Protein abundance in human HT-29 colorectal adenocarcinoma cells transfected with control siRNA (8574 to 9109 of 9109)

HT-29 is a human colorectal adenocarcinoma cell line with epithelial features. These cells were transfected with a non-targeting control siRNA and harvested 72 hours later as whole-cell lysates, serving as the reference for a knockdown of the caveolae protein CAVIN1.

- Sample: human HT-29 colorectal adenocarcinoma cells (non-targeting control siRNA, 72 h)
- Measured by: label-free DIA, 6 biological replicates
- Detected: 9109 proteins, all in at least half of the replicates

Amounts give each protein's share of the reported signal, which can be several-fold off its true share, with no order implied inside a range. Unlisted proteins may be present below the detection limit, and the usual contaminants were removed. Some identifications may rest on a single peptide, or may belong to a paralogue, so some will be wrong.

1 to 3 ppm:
- ABCA7 – Phospholipid-transporting ATPase ABCA7
- ABITRAM – Protein Abitram
- ADAT2 – tRNA-specific adenosine deaminase 2
- ADGRF1 – Adhesion G-protein coupled receptor F1
- ADSS1 – Adenylosuccinate synthetase isozyme 1
- AFAP1 – Actin filament-associated protein 1
- AFMID – Kynurenine formamidase
- AGAP2 – Arf-GAP with GTPase, ANK repeat and PH domain-containing protein 2
- AKAP12 – A-kinase anchor protein 12
- ALPK1 – Alpha-protein kinase 1
- ANGEL1 – Protein angel homolog 1
- ANKRD12 – Ankyrin repeat domain-containing protein 12
- ANKRD13B – Ankyrin repeat domain-containing protein 13B
- ANKRD26 – Ankyrin repeat domain-containing protein 26
- ANKRD31 – Ankyrin repeat domain-containing protein 31
- ANKS6 – Ankyrin repeat and SAM domain-containing protein 6
- APBB2 – Amyloid beta precursor protein binding family B member 2
- AQP3 – Aquaporin-3
- AREL1 – Apoptosis-resistant E3 ubiquitin protein ligase 1
- ARG2 – Arginase-2, mitochondrial
- ARHGAP42 – Rho GTPase-activating protein 42
- ARMC7 – Armadillo repeat-containing protein 7
- ASB1 – Ankyrin repeat and SOCS box protein 1
- ASPHD1 – Aspartate beta-hydroxylase domain-containing protein 1
- ASPM – Abnormal spindle-like microcephaly-associated protein
- ATF6 – Cyclic AMP-dependent transcription factor ATF-6 alpha
- ATG14 – Beclin 1-associated autophagy-related key regulator
- ATP10B – Phospholipid-transporting ATPase VB
- ATXN7 – Ataxin-7
- ATXN7L2 – Ataxin-7-like protein 2
- ATXN7L3 – Ataxin-7-like protein 3
- BAHD1 – Bromo adjacent homology domain-containing 1 protein
- BBS7 – BBSome complex member BBS7
- BCDIN3D – RNA 5'-monophosphate methyltransferase
- BCOR – BCL-6 corepressor
- BDP1 – Transcription factor TFIIIB component B'' homolog
- BICRAL – BRD4-interacting chromatin-remodeling complex-associated protein-like
- BMP1 – Bone morphogenetic protein 1
- BORCS8 – BLOC-1-related complex subunit 8
- BTBD3 – BTB/POZ domain-containing protein 3
- BTN3A3 – Butyrophilin subfamily 3 member A3
- C1orf159 – Uncharacterized protein C1orf159
- C1orf21 – Uncharacterized protein C1orf21
- CARD10 – Caspase recruitment domain-containing protein 10
- CCDC102A – Coiled-coil domain-containing protein 102A
- CCDC120 – Coiled-coil domain-containing protein 120
- CCDC138 – Coiled-coil domain-containing protein 138
- CCDC34 – Coiled-coil domain-containing protein 34
- CCN2 – CCN family member 2
- CCNE1 – G1/S-specific cyclin-E1
- CD99 – CD99 antigen
- CD99L2 – CD99 antigen-like protein 2
- CDKN3 – Cyclin-dependent kinase inhibitor 3
- CDR2L – Cerebellar degeneration-related protein 2-like
- CENPA – Histone H3-like centromeric protein A
- CEP135 – Centrosomal protein of 135 kDa
- CEP68 – Centrosomal protein of 68 kDa
- CFAP410 – Cilia- and flagella-associated protein 410
- CLK1 – Dual specificity protein kinase CLK1
- COA5 – Cytochrome c oxidase assembly factor 5
- COL11A1 – Collagen alpha-1(XI) chain
- COL6A1 – Collagen alpha-1(VI) chain
- COP1 – E3 ubiquitin-protein ligase COP1
- CPAP – Centrosomal P4.1-associated protein
- CRAMP1 – Protein cramped-like
- CRY1 – Cryptochrome-1
- CRY2 – Cryptochrome-2
- CST1 – Cystatin-SN
- CXCL16 – C-X-C motif chemokine 16
- CYLD – Ubiquitin carboxyl-terminal hydrolase CYLD
- DAAM1 – Disheveled-associated activator of morphogenesis 1
- DAGLA – Diacylglycerol lipase-alpha
- DBF4 – Protein DBF4 homolog A
- DEF6 – Differentially expressed in FDCP 6 homolog
- DENND1A – DENN domain-containing protein 1A
- DENND1B – DENN domain-containing protein 1B
- DEPDC1 – DEP domain-containing protein 1A
- DGCR6/DGCR6L – Protein DGCR6
- DISP2 – Protein dispatched homolog 2
- DMTF1 – Cyclin-D-binding Myb-like transcription factor 1
- DNAAF4 – Dynein axonemal assembly factor 4
- DNAJB9 – DnaJ homolog subfamily B member 9
- DONSON – Protein downstream neighbor of Son
- DPH7 – Diphthine methyltransferase
- DTNB – Dystrobrevin beta
- DUSP6 – Dual specificity protein phosphatase 6
- DYSF – Dysferlin
- E2F6 – Transcription factor E2F6
- E2F8 – Transcription factor E2F8
- EFCAB7 – EF-hand calcium-binding domain-containing protein 7
- EID2 – EP300-interacting inhibitor of differentiation 2
- ENOX2 – Ecto-NOX disulfide-thiol exchanger 2
- ENTPD2 – Ectonucleoside triphosphate diphosphohydrolase 2
- ENTPD4 – Ectonucleoside triphosphate diphosphohydrolase 4
- EPHB2 – Ephrin type-B receptor 2
- EPM2AIP1 – EPM2A-interacting protein 1
- ERCC6L2 – DNA excision repair protein ERCC-6-like 2
- ERCC8 – DNA excision repair protein ERCC-8
- ERICH5 – Glutamate-rich protein 5
- ETS1 – Protein C-ets-1
- ETV4 – ETS translocation variant 4
- EVI5 – Ecotropic viral integration site 5 protein homolog
- EXO1 – Exonuclease 1
- F3 – Tissue factor
- FAAP100 – Fanconi anemia core complex-associated protein 100
- FADS3 – Fatty acid desaturase 3
- FAM13A – Protein FAM13A
- FAM169A – Soluble lamin-associated protein of 75 kDa
- FAM53C – Protein FAM53C
- FAN1 – Fanconi-associated nuclease 1
- FAS – Tumor necrosis factor receptor superfamily member 6
- FASTK – Fas-activated serine/threonine kinase
- FBXL14 – F-box/LRR-repeat protein 14
- FBXL4 – F-box/LRR-repeat protein 4
- FEM1A – Protein fem-1 homolog A
- FEM1C – Protein fem-1 homolog C
- FGD6 – FYVE, RhoGEF and PH domain-containing protein 6
- FGGY – FGGY carbohydrate kinase domain-containing protein
- FILIP1L – Filamin A-interacting protein 1-like
- FKBP7 – Peptidyl-prolyl cis-trans isomerase FKBP7
- FRMD4B – FERM domain-containing protein 4B
- FRMD5 – FERM domain-containing protein 5
- FUOM – Fucose mutarotase
- FUT1 – Galactoside alpha-(1,2)-fucosyltransferase 1
- FUT3 – 3-galactosyl-N-acetylglucosaminide 4-alpha-L-fucosyltransferase FUT3
- FZD5 – Frizzled-5
- GAB2 – GRB2-associated-binding protein 2
- GALNT10 – Polypeptide N-acetylgalactosaminyltransferase 10
- GDAP1 – Ganglioside-induced differentiation-associated protein 1
- GDPD1 – Lysophospholipase D GDPD1
- GGT6 – Glutathione hydrolase 6
- GGT7 – Glutathione hydrolase 7
- GID4 – Glucose-induced degradation protein 4 homolog
- GMPR – GMP reductase 1
- GPC4 – Glypican-4
- GRK3 – G protein-coupled receptor kinase 3
- GRK5 – G protein-coupled receptor kinase 5
- GTDC1 – tRNA-queuosine alpha-mannosyltransferase
- HELQ – Helicase POLQ-like
- HEMK1 – MTRF1L release factor glutamine methyltransferase
- HERPUD2 – Homocysteine-responsive endoplasmic reticulum-resident ubiquitin-like domain member 2 protein
- HOXA5 – Homeobox protein Hox-A5
- HPS1 – BLOC-3 complex member HPS1
- IFI16 – Gamma-interferon-inducible protein 16
- IFI27L2 – Interferon alpha-inducible protein 27-like protein 2
- IFT43 – Intraflagellar transport protein 43 homolog
- IFT57 – Intraflagellar transport protein 57 homolog
- IFT80 – Intraflagellar transport protein 80 homolog
- IGSF1 – Immunoglobulin superfamily member 1
- IHH – Indian hedgehog protein
- IKBKE – Inhibitor of nuclear factor kappa-B kinase subunit epsilon
- IL10RB – Interleukin-10 receptor subunit beta
- IMMP1L – Mitochondrial inner membrane protease subunit 1
- INO80B – INO80 complex subunit B
- INO80D – INO80 complex subunit D
- INSIG2 – Insulin-induced gene 2 protein
- IPMK – Inositol polyphosphate multikinase
- IQCE – IQ domain-containing protein E
- ITGB3BP – Centromere protein R
- ITPKA – Inositol-trisphosphate 3-kinase A
- IVL – Involucrin
- JDP2 – Jun dimerization protein 2
- KCNQ1 – Potassium voltage-gated channel subfamily KQT member 1
- KCTD15 – BTB/POZ domain-containing protein KCTD15
- KCTD7 – BTB/POZ domain-containing protein KCTD7
- KIAA1958 – Uncharacterized protein KIAA1958
- KIF18A – Kinesin-like protein KIF18A
- KIF21B – Kinesin-like protein KIF21B
- KLC3 – Kinesin light chain 3
- KMT2E – Inactive histone-lysine N-methyltransferase 2E
- KMT5A – N-lysine methyltransferase KMT5A
- LGR5 – Leucine-rich repeat-containing G-protein coupled receptor 5
- LMF1 – Lipase maturation factor 1
- LOXL1 – Lysyl oxidase homolog 1
- MAB21L4 – Protein mab-21-like 4
- MALL – MAL-like protein
- MAP1A – Microtubule-associated protein 1A
- MAP3K3 – Mitogen-activated protein kinase kinase kinase 3
- MAPK6 – Mitogen-activated protein kinase 6
- MARCHF7 – E3 ubiquitin-protein ligase MARCHF7
- MAST4 – Microtubule-associated serine/threonine-protein kinase 4
- MCM8 – DNA helicase MCM8
- MCUB – Calcium uniporter regulatory subunit MCUb, mitochondrial
- METTL4 – N(6)-adenine-specific methyltransferase METTL4
- MFSD9 – Major facilitator superfamily domain-containing protein 9
- MIIP – Migration and invasion-inhibitory protein
- MINDY4 – Probable ubiquitin carboxyl-terminal hydrolase MINDY-4
- MLLT10 – Protein AF-10
- MOSPD1 – Motile sperm domain-containing protein 1
- MPP2 – MAGUK p55 subfamily member 2
- MSANTD4 – Myb/SANT-like DNA-binding domain-containing protein 4
- MSANTD7 – Myb/SANT-like DNA-binding domain-containing protein 7
- MTCL1 – Microtubule cross-linking factor 1
- MTF1 – Metal regulatory transcription factor 1
- MTMR8 – Phosphatidylinositol-3,5-bisphosphate 3-phosphatase MTMR8
- MTRF1 – Peptide chain release factor 1, mitochondrial
- MTRF1L – Peptide chain release factor 1-like, mitochondrial
- MYOM3 – Myomesin-3
- MYRFL – Myelin regulatory factor-like protein
- MYZAP – Myocardial zonula adherens protein
- NCOA1 – Nuclear receptor coactivator 1
- NDUFA4L2 – NADH dehydrogenase [ubiquinone] 1 alpha subcomplex subunit 4-like 2
- NDUFAF8 – NADH dehydrogenase [ubiquinone] 1 alpha subcomplex assembly factor 8
- NIN – Ninein
- NIPA2 – Magnesium transporter NIPA2
- NLK – Serine/threonine-protein kinase NLK
- NPRL2 – GATOR1 complex protein NPRL2
- NTN4 – Netrin-4
- NUDT18 – 8-oxo-dGDP phosphatase NUDT18
- OBSCN – Obscurin
- ORAI1 – Calcium release-activated calcium channel protein 1
- OSCP1 – Protein OSCP1
- OTUB2 – Ubiquitin thioesterase OTUB2
- PALB2 – Partner and localizer of BRCA2
- PAOX – Peroxisomal N(1)-acetyl-spermine/spermidine oxidase
- PDE10A – cAMP and cAMP-inhibited cGMP 3',5'-cyclic phosphodiesterase 10A
- PEX11A – Peroxisomal membrane protein 11A
- PHF20 – PHD finger protein 20
- PHLPP2 – PH domain leucine-rich repeat-containing protein phosphatase 2
- PIAS3 – E3 SUMO-protein ligase PIAS3
- PIGL – N-acetylglucosaminyl-phosphatidylinositol de-N-acetylase
- PITPNM3 – Membrane-associated phosphatidylinositol transfer protein 3
- PJA2 – E3 ubiquitin-protein ligase Praja-2
- PKD2 – Polycystin-2
- PLA2G12A – Group XIIA secretory phospholipase A2
- PLA2R1 – Secretory phospholipase A2 receptor
- PLEKHH3 – Pleckstrin homology domain-containing family H member 3
- PLK2 – Serine/threonine-protein kinase PLK2
- PLK4 – Serine/threonine-protein kinase PLK4
- PMEPA1 – Protein TMEPAI
- POLI – DNA polymerase iota
- POMT1 – Protein O-mannosyl-transferase 1
- PON1 – Serum paraoxonase/arylesterase 1
- PORCN – Protein-serine O-palmitoleoyltransferase porcupine
- POTEKP – Putative beta-actin-like protein 3
- PPM1D – Protein phosphatase 1D
- PPP1R13B – Apoptosis-stimulating of p53 protein 1
- PPP1R3B – Protein phosphatase 1 regulatory subunit 3B
- PPTC7 – Protein phosphatase PTC7 homolog
- PREX1 – Phosphatidylinositol 3,4,5-trisphosphate-dependent Rac exchanger 1 protein
- PRICKLE3 – Prickle planar cell polarity protein 3
- PROX1 – Prospero homeobox protein 1
- PRR3 – Proline-rich protein 3
- PSD3 – PH and SEC7 domain-containing protein 3
- PSEN2 – Presenilin-2
- PTP4A3 – Protein tyrosine phosphatase type IVA 3
- PTPDC1 – Protein tyrosine phosphatase domain-containing protein 1
- PTPN18 – Tyrosine-protein phosphatase non-receptor type 18
- RAB28 – Ras-related protein Rab-28
- RAD51D – DNA repair protein RAD51 homolog 4
- RAD54L – DNA repair and recombination protein RAD54-like
- RAPGEF3 – Rap guanine nucleotide exchange factor 3
- RASGRF2 – Ras-specific guanine nucleotide-releasing factor 2
- RCOR2 – REST corepressor 2
- RESF1 – Retroelement silencing factor 1
- REXO1 – RNA exonuclease 1 homolog
- RFFL – E3 ubiquitin-protein ligase rififylin
- RFWD3 – E3 ubiquitin-protein ligase RFWD3
- RFXANK – DNA-binding protein RFXANK
- RHOBTB3 – Rho-related BTB domain-containing protein 3
- RIC1 – Guanine nucleotide exchange factor subunit RIC1
- RIT1 – GTP-binding protein Rit1
- RNASE4 – Ribonuclease 4
- RNF135 – E3 ubiquitin-protein ligase RNF135
- RNF175 – RING finger protein 175
- RNF216 – E3 ubiquitin-protein ligase RNF216
- RNF26 – E3 ubiquitin-protein ligase RNF26
- RSAD2 – S-adenosylmethionine-dependent nucleotide dehydratase RSAD2
- S100A1 – Protein S100-A1
- S100PBP – S100P-binding protein
- SAMD4A – Protein Smaug homolog 1
- SAMD8 – Sphingomyelin synthase-related protein 1
- SARAF – Store-operated calcium entry-associated regulatory factor
- SCLT1 – Sodium channel and clathrin linker 1
- SDHAF1 – Succinate dehydrogenase assembly factor 1, mitochondrial
- SELENOK – Selenoprotein K
- SEMA3F – Semaphorin-3F
- SENP5 – Sentrin-specific protease 5
- SERAC1 – Protein SERAC1
- SERPINA5 – Plasma serine protease inhibitor
- SFI1 – Protein SFI1 homolog
- SGK3 – Serine/threonine-protein kinase Sgk3
- SGMS2 – Phosphatidylcholine:ceramide cholinephosphotransferase 2
- SGO1 – Shugoshin 1
- SH3PXD2A – SH3 and PX domain-containing protein 2A
- SHQ1 – Protein SHQ1 homolog
- SHROOM4 – Protein Shroom4
- SIPA1L2 – Signal-induced proliferation-associated 1-like protein 2
- SLC17A9 – Voltage-gated purine nucleotide uniporter SLC17A9
- SLC23A2 – Solute carrier family 23 member 2
- SLC25A35 – Solute carrier family 25 member 35
- SLC25A38 – Mitochondrial glycine transporter
- SLC25A46 – Mitochondrial outer membrane protein SLC25A46
- SLC39A9 – Zinc transporter ZIP9
- SLC43A2 – Large neutral amino acids transporter small subunit 4
- SLC44A3 – Choline transporter-like protein 3
- SLC9A7 – Sodium/hydrogen exchanger 7
- SMCR8 – Guanine nucleotide exchange protein SMCR8
- SMPD3 – Sphingomyelin phosphodiesterase 3
- SNAPC3 – snRNA-activating protein complex subunit 3
- SNRK – SNF-related serine/threonine-protein kinase
- SNX21 – Sorting nexin-21
- SOCS6 – Suppressor of cytokine signaling 6
- SPAG4 – Sperm-associated antigen 4 protein
- SPATA2 – Spermatogenesis-associated protein 2
- SPDEF – SAM pointed domain-containing Ets transcription factor
- SPPL3 – Signal peptide peptidase-like 3
- SPRING1 – SREBP regulating gene protein
- SPSB3 – SPRY domain-containing SOCS box protein 3
- SSBP4 – Single-stranded DNA-binding protein 4
- STEAP2 – Metalloreductase STEAP2
- STK36 – Serine/threonine-protein kinase 36
- STON2 – Stonin-2
- STRA6 – Receptor for retinol uptake STRA6
- STX2 – Syntaxin-2
- STYX – Serine/threonine/tyrosine-interacting protein
- TAB3 – TGF-beta-activated kinase 1 and MAP3K7-binding protein 3
- TAF1D – TATA box-binding protein-associated factor RNA polymerase I subunit D
- TBC1D12 – TBC1 domain family member 12
- TCAF2 – TRPM8 channel-associated factor 2
- TEC – Tyrosine-protein kinase Tec
- TECPR2 – Tectonin beta-propeller repeat-containing protein 2
- TEPSIN – AP-4 complex accessory subunit Tepsin
- TGIF2 – Homeobox protein TGIF2
- TIGD5 – Tigger transposable element-derived protein 5
- TIMP2 – Metalloproteinase inhibitor 2
- TM2D1 – TM2 domain-containing protein 1
- TMEM134 – Transmembrane protein 134
- TMEM175 – Endosomal/lysosomal proton channel TMEM175
- TMEM183A – Transmembrane protein 183A
- TMOD2 – Tropomodulin-2
- TNFRSF11A – Tumor necrosis factor receptor superfamily member 11A
- TNFSF10 – Tumor necrosis factor ligand superfamily member 10
- TNFSF15 – Tumor necrosis factor ligand superfamily member 15
- TNS1 – Tensin-1
- TOB2 – Protein Tob2
- TOPORS – E3 ubiquitin-protein ligase Topors
- TP73 – Tumor protein p73
- TRAF3 – TNF receptor-associated factor 3
- TRAF3IP2 – E3 ubiquitin ligase TRAF3IP2
- TRIB1 – Tribbles homolog 1
- TRIM22 – E3 ubiquitin-protein ligase TRIM22
- TRIM37 – E3 ubiquitin-protein ligase TRIM37
- TRIM62 – E3 ubiquitin-protein ligase TRIM62
- TRIM8 – E3 ubiquitin-protein ligase TRIM8
- TROAP – Tastin
- TSPAN31 – Tetraspanin-31
- TTC3 – E3 ubiquitin-protein ligase TTC3
- TTC31 – Tetratricopeptide repeat protein 31
- TTC6 – Tetratricopeptide repeat protein 6
- TUBD1 – Tubulin delta chain
- TULP4 – Tubby-related protein 4
- TXNDC16 – Thioredoxin domain-containing protein 16
- UBXN10 – UBX domain-containing protein 10
- UGT2A3 – UDP-glucuronosyltransferase 2A3
- UPK3B – Uroplakin-3b
- USP12 – Ubiquitin carboxyl-terminal hydrolase 12
- USP27X – Ubiquitin carboxyl-terminal hydrolase 27
- USP30 – Ubiquitin carboxyl-terminal hydrolase 30
- USP53 – Ubiquitin carboxyl-terminal hydrolase 53
- VAMP4 – Vesicle-associated membrane protein 4
- VILL – Villin-like protein
- WDR53 – WD repeat-containing protein 53
- WHAMM – WASP homolog-associated protein with actin, membranes and microtubules
- YJU2B – Probable splicing factor YJU2B
- ZAP70 – Tyrosine-protein kinase ZAP-70
- ZBED4 – Zinc finger BED domain-containing protein 4
- ZBTB1 – Zinc finger and BTB domain-containing protein 1
- ZBTB17 – Zinc finger and BTB domain-containing protein 17
- ZBTB3 – Zinc finger and BTB domain-containing protein 3
- ZBTB38 – Zinc finger and BTB domain-containing protein 38
- ZBTB4 – Zinc finger and BTB domain-containing protein 4
- ZBTB41 – Zinc finger and BTB domain-containing protein 41
- ZC2HC1A – Zinc finger C2HC domain-containing protein 1A
- ZC3H10 – Zinc finger CCCH domain-containing protein 10
- ZCCHC7 – Zinc finger CCHC domain-containing protein 7
- ZFAND3 – AN1-type zinc finger protein 3
- ZFP64 – Zinc finger protein 64
- ZKSCAN8 – Zinc finger protein with KRAB and SCAN domains 8
- ZNF12 – Zinc finger protein 12
- ZNF131 – Zinc finger protein 131
- ZNF174 – Zinc finger protein 174
- ZNF227 – Zinc finger protein 227
- ZNF264 – Zinc finger protein 264
- ZNF276 – Zinc finger protein 276
- ZNF3 – Zinc finger protein 3
- ZNF385A – Zinc finger protein 385A
- ZNF408 – Zinc finger protein 408
- ZNF440 – Zinc finger protein 440
- ZNF445 – Zinc finger protein 445
- ZNF516 – Zinc finger protein 516
- ZNF544 – Zinc finger protein 544
- ZNF597 – Zinc finger protein 597
- ZNF627 – Zinc finger protein 627
- ZNF639 – Zinc finger protein 639
- ZNF652 – Zinc finger protein 652
- ZNF654 – Zinc finger protein 654
- ZNF7 – Zinc finger protein 7
- ZNF721 – Zinc finger protein 721
- ZNF761 – Zinc finger protein 761
- ZNF766 – Zinc finger protein 766
- ZNF771 – Zinc finger protein 771
- ZNF776 – Zinc finger protein 776
- ZNF792 – Zinc finger protein 792
- ZNF823 – Zinc finger protein 823
- ZNF92 – Zinc finger protein 92
- ZRANB3 – DNA annealing helicase and endonuclease ZRANB3
- ZSCAN25 – Zinc finger and SCAN domain-containing protein 25
- ZSCAN26 – Zinc finger and SCAN domain-containing protein 26
- ZSCAN31 – Zinc finger and SCAN domain-containing protein 31

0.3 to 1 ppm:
- ABAT – 4-aminobutyrate aminotransferase, mitochondrial
- ACER3 – Alkaline ceramidase 3
- AGGF1 – Angiogenic factor with G patch and FHA domains 1
- AGT – Angiotensinogen
- AKIP1 – A-kinase-interacting protein 1
- AP3B2 – AP-3 complex subunit beta-2
- ASAP3 – Arf-GAP with SH3 domain, ANK repeat and PH domain-containing protein 3
- ASIC1 – Acid-sensing ion channel 1
- ATL1 – Atlastin-1
- AUTS2 – Autism susceptibility gene 2 protein
- AZI2 – 5-azacytidine-induced protein 2
- B4GALT2 – Beta-1,4-galactosyltransferase 2
- BAHCC1 – BAH and coiled-coil domain-containing protein 1
- BHLHA15 – Class A basic helix-loop-helix protein 15
- BRF2 – Transcription factor IIIB 50 kDa subunit
- CBFA2T2 – Protein CBFA2T2
- CCHCR1 – Coiled-coil alpha-helical rod protein 1
- CCND1 – G1/S-specific cyclin-D1
- CCSAP – Centriole, cilia and spindle-associated protein
- CD164 – Sialomucin core protein 24
- CEP295 – Centrosomal protein of 295 kDa
- CERK – Ceramide kinase
- CFAP300 – Cilia- and flagella-associated protein 300
- CHN2 – Beta-chimaerin
- CLTCL1 – Clathrin heavy chain 2
- CNTRL – Centriolin
- COBL – Protein cordon-bleu
- CTSO – Cathepsin O
- DAPP1 – Dual adapter for phosphotyrosine and 3-phosphotyrosine and 3-phosphoinositide
- DCUN1D2 – DCN1-like protein 2
- DENND5A – DENN domain-containing protein 5A
- ENTPD7 – Ectonucleoside triphosphate diphosphohydrolase 7
- F8 – Coagulation factor VIII
- FAHD2B – Oxaloacetate tautomerase FAHD2B, mitochondrial
- FAM117A – Protein FAM117A
- FAM83A – Protein FAM83A
- GAMT – Guanidinoacetate N-methyltransferase
- GNAZ – Guanine nucleotide-binding protein G(z) subunit alpha
- GOLGA7B – Golgin subfamily A member 7B
- GPCPD1 – Glycerophosphocholine phosphodiesterase GPCPD1
- HBP1 – HMG box-containing protein 1
- HLA-F – HLA class I histocompatibility antigen, alpha chain F
- HOXC6 – Homeobox protein Hox-C6
- HRH1 – Histamine H1 receptor
- INPP5E – Phosphatidylinositol polyphosphate 5-phosphatase type IV
- KCTD20 – BTB/POZ domain-containing protein KCTD20
- KIAA1586 – E3 SUMO-protein ligase KIAA1586
- KIRREL1 – Kin of IRRE-like protein 1
- KLHL8 – Kelch-like protein 8
- LIPT1 – Lipoyl amidotransferase LIPT1, mitochondrial
- LRRC58 – Leucine-rich repeat-containing protein 58
- LYST – Lysosomal-trafficking regulator
- MACROH2A2 – Core histone macro-H2A.2
- MST1L – Putative macrophage stimulating 1-like protein
- MTRFR – Mitochondrial translation release factor in rescue
- MXRA7 – Matrix-remodeling-associated protein 7
- NAA60 – N-alpha-acetyltransferase 60
- NAIF1 – Nuclear apoptosis-inducing factor 1
- NDST2 – Bifunctional heparan sulfate N-deacetylase/N-sulfotransferase 2
- OTUD3 – OTU domain-containing protein 3
- PDLIM4 – PDZ and LIM domain protein 4
- PDZD2 – PDZ domain-containing protein 2
- PHF11 – PHD finger protein 11
- PPP1R26 – Protein phosphatase 1 regulatory subunit 26
- PPRC1 – Peroxisome proliferator-activated receptor gamma coactivator-related protein 1
- PTPRO – Receptor-type tyrosine-protein phosphatase O
- RSPH1 – Radial spoke head 1 homolog
- RWDD3 – RWD domain-containing protein 3
- SCD5 – Stearoyl-CoA desaturase 5
- SERPINF1 – Pigment epithelium-derived factor
- SERPINI2 – Serpin I2
- SESTD1 – SEC14 domain and spectrin repeat-containing protein 1
- SETD5 – Histone-lysine N-methyltransferase SETD5
- SEZ6L2 – Seizure 6-like protein 2
- SGK1 – Serine/threonine-protein kinase Sgk1
- SH3BP5L – SH3 domain-binding protein 5-like
- SHOC1 – Protein shortage in chiasmata 1 ortholog
- SIAH1 – E3 ubiquitin-protein ligase SIAH1
- SLC5A4 – Probable glucose sensor protein SLC5A4
- SSX2IP – Afadin- and alpha-actinin-binding protein
- SUSD2 – Sushi domain-containing protein 2
- TBC1D9 – TBC1 domain family member 9
- TBL1Y – F-box-like/WD repeat-containing protein TBL1Y
- TBX2 – T-box transcription factor TBX2
- TGFA – Protransforming growth factor alpha
- THAP10 – THAP domain-containing protein 10
- TICAM1 – TIR domain-containing adapter molecule 1
- TKTL1 – Transketolase-like protein 1
- TLE4 – Transducin-like enhancer protein 4
- TMEM106A – Transmembrane protein 106A
- TRIM68 – E3 ubiquitin-protein ligase TRIM68
- TSPAN5 – Tetraspanin-5
- UCP2 – Dicarboxylate carrier SLC25A8
- UHMK1 – Serine/threonine-protein kinase Kist
- ZBTB7C – Zinc finger and BTB domain-containing protein 7C
- ZNF160 – Zinc finger protein 160
- ZNF180 – Zinc finger protein 180
- ZNF239 – Zinc finger protein 239
- ZNF263 – Zinc finger protein 263
- ZNF45 – Zinc finger protein 45
- ZNF503 – Zinc finger protein 503
- ZNF525 – Zinc finger protein 525
- ZNF584 – Zinc finger protein 584
- ZNF680 – Zinc finger protein 680
- ZNRF1 – E3 ubiquitin-protein ligase ZNRF1

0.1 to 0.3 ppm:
- BORA – Protein aurora borealis
- CGRRF1 – Cell growth regulator with RING finger domain protein 1
- CPPED1 – Serine/threonine-protein phosphatase CPPED1
- DCLRE1A – DNA cross-link repair 1A protein
- DKK1 – Dickkopf-related protein 1
- FMNL3 – Formin-like protein 3
- MAPK8IP3 – C-Jun-amino-terminal kinase-interacting protein 3
- PLEKHH2 – Pleckstrin homology domain-containing family H member 2
- PNPLA7 – Patatin-like phospholipase domain-containing protein 7
- PODXL2 – Podocalyxin-like protein 2
- POLQ – DNA polymerase theta
- PTPRS – Receptor-type tyrosine-protein phosphatase S
- SEC14L4 – SEC14-like protein 4
- SLC22A5 – Organic cation/carnitine transporter 2
- TCEAL8 – Transcription elongation factor A protein-like 8
- WWC3 – Protein WWC3
- ZBTB14 – Zinc finger and BTB domain-containing protein 14

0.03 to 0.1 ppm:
- MAP10 – Microtubule-associated protein 10
- PCED1B – PC-esterase domain-containing protein 1B
- SNAPC2 – snRNA-activating protein complex subunit 2

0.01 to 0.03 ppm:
- EFNB3 – Ephrin-B3